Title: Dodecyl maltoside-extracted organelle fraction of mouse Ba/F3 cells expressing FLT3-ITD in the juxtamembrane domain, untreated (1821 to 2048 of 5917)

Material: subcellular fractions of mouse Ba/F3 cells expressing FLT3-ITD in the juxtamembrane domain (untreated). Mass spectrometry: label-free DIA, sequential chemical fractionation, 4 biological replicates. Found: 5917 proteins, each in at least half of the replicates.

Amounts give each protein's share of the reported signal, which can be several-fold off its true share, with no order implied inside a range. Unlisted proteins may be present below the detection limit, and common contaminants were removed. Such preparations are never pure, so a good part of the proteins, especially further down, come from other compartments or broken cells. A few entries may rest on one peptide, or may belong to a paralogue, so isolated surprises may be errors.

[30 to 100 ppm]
gene	protein
Abca2	ATP-binding cassette sub-family A member 2
Abcb6	ATP-binding cassette sub-family B member 6
Abcd1	ATP-binding cassette sub-family D member 1
Abcf1	ATP-binding cassette sub-family F member 1
Acly	ATP-citrate synthase
Acot8	Acyl-coenzyme A thioesterase 8
Actl6a	Actin-like protein 6A
Actr1a	Alpha-centractin
Adck1	AarF domain-containing protein kinase 1
Adgre1	Adhesion G protein-coupled receptor E1
Adss	
Adssl1	
Agpat2	1-acyl-sn-glycerol-3-phosphate acyltransferase beta
Ahcy	Adenosylhomocysteinase
Alg8	Dolichyl pyrophosphate Glc1Man9GlcNAc2 alpha-1,3-glucosyltransferase
Anxa11	Annexin A11
Anxa7	Annexin A7
Ap1s1	AP-1 complex subunit sigma-1A
Ap2a2	AP-2 complex subunit alpha-2
Aprt	Adenine phosphoribosyltransferase
Arl8a	ADP-ribosylation factor-like protein 8A
Atp1a2	Sodium/potassium-transporting ATPase subunit alpha-2
Atp9b	Probable phospholipid-transporting ATPase IIB
B3GNT2	N-acetyllactosaminide beta-1,3-N-acetylglucosaminyltransferase 2
B4galt5	Beta-1,4-galactosyltransferase 5
B4gat1	Beta-1,4-glucuronyltransferase 1
Bbc3	Bcl-2-binding component 3
Bfar	Bifunctional apoptosis regulator
Bola3	BolA-like protein 3
Brms1	Breast cancer metastasis-suppressor 1 homolog
Bub3	Mitotic checkpoint protein BUB3
C1galt1	Glycoprotein-N-acetylgalactosamine 3-beta-galactosyltransferase 1
C1galt1c1	C1GALT1-specific chaperone 1
Ccar1	Cell division cycle and apoptosis regulator protein 1
Ccdc22	Coiled-coil domain-containing protein 22
Ccny	Cyclin-Y
Cd84	SLAM family member 5
Cdc42se2	CDC42 small effector protein 2
Chmp4b	Charged multivesicular body protein 4b
Cnnm3	Metal transporter CNNM3
Copg2	Coatomer subunit gamma-2
Coq8a	Atypical kinase COQ8A, mitochondrial
Cotl1	Coactosin-like protein
Cpne2	Copine-2
Cpsf6	Cleavage and polyadenylation specificity factor subunit 6
Csde1	Cold shock domain-containing protein E1
Ctdnep1	CTD nuclear envelope phosphatase 1
Dctn2	Dynactin subunit 2
Ddb1	DNA damage-binding protein 1
Ddx42	ATP-dependent RNA helicase DDX42
Desi2	Deubiquitinase DESI2
Dmac1	Distal membrane-arm assembly complex protein 1
Eci2	Enoyl-CoA delta isomerase 2
Efcc1	EF-hand and coiled-coil domain-containing protein 1
Ei24	Etoposide-induced protein 2.4
Eif3k	Eukaryotic translation initiation factor 3 subunit K
Eif3l	Eukaryotic translation initiation factor 3 subunit L
Eif4g1	Eukaryotic translation initiation factor 4 gamma 1
Emb	Embigin
Emc10	ER membrane protein complex subunit 10
Esd	S-formylglutathione hydrolase
Ext2	Exostosin-2
Extl2	Exostosin-like 2
Ezr	Ezrin
Fam210a	Protein FAM210A
Fars2	Phenylalanine--tRNA ligase, mitochondrial
Fbxl20	F-box/LRR-repeat protein 20
Fech	Ferrochelatase, mitochondrial
Fkbp3	Peptidyl-prolyl cis-trans isomerase FKBP3
Fkrp	Ribitol 5-phosphate transferase FKRP
Furin	Furin
Gak	Cyclin-G-associated kinase
Gar1	H/ACA ribonucleoprotein complex subunit 1
Gart	Trifunctional purine biosynthetic protein adenosine-3
Gatb	Glutamyl-tRNA(Gln) amidotransferase subunit B, mitochondrial
Gbf1	Golgi-specific brefeldin A-resistance guanine nucleotide exchange factor 1
Glyr1	Cytokine-like nuclear factor N-PAC
Gnl3	Guanine nucleotide-binding protein-like 3
Gnpat	Dihydroxyacetone phosphate acyltransferase
Golga7	Golgin subfamily A member 7
Golt1b	Vesicle transport protein GOT1B
Gpr108	Protein GPR108
Gtpbp3	5-taurinomethyluridine-[tRNA] synthase subunit GTPB3, mitochondrial
Gtpbp4	GTP-binding protein 4
Hexa	Beta-hexosaminidase subunit alpha
Hist1h1d	
Hnrnpa3	Heterogeneous nuclear ribonucleoprotein A3
Impdh2	Inosine-5'-monophosphate dehydrogenase 2
Incenp	Inner centromere protein
Ipo5	Importin-5
Irgm1	Immunity-related GTPase family M protein 1
Itgav	Integrin alpha-V
Itprip	Inositol 1,4,5-trisphosphate receptor-interacting protein
Kras	GTPase KRas
Lemd2	LEM domain-containing protein 2
Litaf	Lipopolysaccharide-induced tumor necrosis factor-alpha factor homolog
Llph	Protein LLP homolog
Luc7l	Putative RNA-binding protein Luc7-like 1
Luc7l2	Putative RNA-binding protein Luc7-like 2
Manba	Beta-mannosidase
Mettl15	12S rRNA N(4)-cytidine methyltransferase METTL15
Mgme1	Mitochondrial genome maintenance exonuclease 1
Mocs3	Adenylyltransferase and sulfurtransferase MOCS3
Mri1	Methylthioribose-1-phosphate isomerase
Mrm3	rRNA methyltransferase 3, mitochondrial
Mroh6	
Mrpl57	Large ribosomal subunit protein mL63
Mta2	Metastasis-associated protein MTA2
Mtnd1	NADH-ubiquinone oxidoreductase chain 1
Mtrex	Exosome RNA helicase MTR4
Mydgf	Myeloid-derived growth factor
Myo1g	Unconventional myosin-Ig
Ncbp1	Nuclear cap-binding protein subunit 1
Nme4	Nucleoside diphosphate kinase, mitochondrial
Nop58	Nucleolar protein 58
Notch2	Neurogenic locus notch homolog protein 2
Nsfl1c	NSFL1 cofactor p47
Nsun4	
Nudt5	ADP-sugar pyrophosphatase
Numa1	Nuclear mitotic apparatus protein 1
Nup62	Nuclear pore glycoprotein p62
Ogfod3	2-oxoglutarate and iron-dependent oxygenase domain-containing protein 3
Osbpl11	Oxysterol-binding protein-related protein 11
Osbpl9	Oxysterol-binding protein-related protein 9
Oxnad1	Oxidoreductase NAD-binding domain-containing protein 1
Pag1	Phosphoprotein associated with glycosphingolipid-enriched microdomains 1
Pcmt1	Protein-L-isoaspartate(D-aspartate) O-methyltransferase
Pdf	Peptide deformylase, mitochondrial
Pdzk1ip1	PDZK1-interacting protein 1
Pgls	6-phosphogluconolactonase
Phf5a	PHD finger-like domain-containing protein 5A
Pi4ka	Phosphatidylinositol 4-kinase alpha
Pigg	
Pla2g4a	Cytosolic phospholipase A2
Plk1	Serine/threonine-protein kinase PLK1
Plxdc2	Plexin domain-containing protein 2
Pml	Protein PML
Pnkd	Probable thioesterase PNKD
Polrmt	DNA-directed RNA polymerase, mitochondrial
Ppp1cc	Serine/threonine-protein phosphatase PP1-gamma catalytic subunit
Prpf31	U4/U6 small nuclear ribonucleoprotein Prp31
Prr11	Proline-rich protein 11
Prrc2a	Protein PRRC2A
Psma2	Proteasome subunit alpha type-2
Psmb3	Proteasome subunit beta type-3
Psmb7	Proteasome subunit beta type-7
Psmc6	26S proteasome regulatory subunit 10B
Psmd12	26S proteasome non-ATPase regulatory subunit 12
Psmd13	26S proteasome non-ATPase regulatory subunit 13
Psmd2	26S proteasome non-ATPase regulatory subunit 2
Ptpa	Serine/threonine-protein phosphatase 2A activator
Ptpn4	Tyrosine-protein phosphatase non-receptor type 4
Rac1	Ras-related C3 botulinum toxin substrate 1
Rad23b	UV excision repair protein RAD23 homolog B
Ranbp2	E3 SUMO-protein ligase RanBP2
Rap2a	Ras-related protein Rap-2a
Rasa3	Ras GTPase-activating protein 3
Rbbp7	Histone-binding protein RBBP7
Rcc1l	RCC1-like G exchanging factor-like protein
Rdx	Radixin
Rfc2	Replication factor C subunit 2
Rfc5	Replication factor C subunit 5
Rgs19	Regulator of G-protein signaling 19
Rras	Ras-related protein R-Ras
RTRAF	RNA transcription, translation and transport factor protein
S100a6	Protein S100-A6
Sart1	U4/U6.U5 tri-snRNP-associated protein 1
Sdcbp	Syntenin-1
Sec24a	Protein transport protein Sec24A
Sema4d	Semaphorin-4D
Serhl	Serine hydrolase-like protein
Sf3b6	Splicing factor 3B subunit 6
Sft2d3	Vesicle transport protein SFT2C
Slc12a9	Solute carrier family 12 member 9
Slc22a3	Solute carrier family 22 member 3
Slc25a23	Mitochondrial adenyl nucleotide antiporter SLC25A23
Slc25a31	ADP/ATP translocase 4
Slc30a1	Proton-coupled zinc antiporter SLC30A1
Slc31a1	High affinity copper uptake protein 1
Slc4a2	Anion exchange protein 2
Slc6a6	Sodium- and chloride-dependent taurine transporter
Slc7a11	Cystine/glutamate transporter
Smim4	
Smu1	WD40 repeat-containing protein SMU1
Snrpd1	Small nuclear ribonucleoprotein Sm D1
Snw1	SNW domain-containing protein 1
Snx1	Sorting nexin-1
Snx5	Sorting nexin-5
Snx6	Sorting nexin-6
Sort1	Sortilin
Spg7	Mitochondrial inner membrane m-AAA protease component paraplegin
Spns1	Protein spinster homolog 1
Sppl2a	Signal peptide peptidase-like 2A
Steap3	Metalloreductase STEAP3
Stk26	Serine/threonine-protein kinase 26
Strap	Serine-threonine kinase receptor-associated protein
Strip1	Striatin-interacting protein 1
Stx16	Syntaxin-16
Sun2	SUN domain-containing protein 2
Tial1	Nucleolysin TIAR
Tm6sf1	Transmembrane 6 superfamily member 1
Tmem177	Transmembrane protein 177
Tmem258	Dolichyl-diphosphooligosaccharide--protein glycosyltransferase subunit TMEM258
Tomm40l	Mitochondrial import receptor subunit TOM40B
Tpd52	Tumor protein D52
Tpp1	Tripeptidyl-peptidase 1
Tpr	Nucleoprotein TPR
Tram1	Translocating chain-associated membrane protein 1
Tst	Thiosulfate sulfurtransferase
Tubb6	Tubulin beta-6 chain
Txnl1	Thioredoxin-like protein 1
Ube2k	Ubiquitin-conjugating enzyme E2 K
Ube2m	NEDD8-conjugating enzyme Ubc12
Ubl3	Ubiquitin-like protein 3
Ubqln4	Ubiquilin-4
Ubtf	Nucleolar transcription factor 1
Use1	Vesicle transport protein USE1
Vamp2	Vesicle-associated membrane protein 2
Vps13a	Intermembrane lipid transfer protein VPS13A
Vps26b	Vacuolar protein sorting-associated protein 26B
Vrk2	Serine/threonine-protein kinase VRK2
Wars2	Tryptophan--tRNA ligase, mitochondrial
Wls	Protein wntless homolog
Xxylt1	Xyloside xylosyltransferase 1
Ywhaq	14-3-3 protein theta
Zfr	Zinc finger RNA-binding protein
Zfyve27	Protrudin
Zw10	Centromere/kinetochore protein zw10 homolog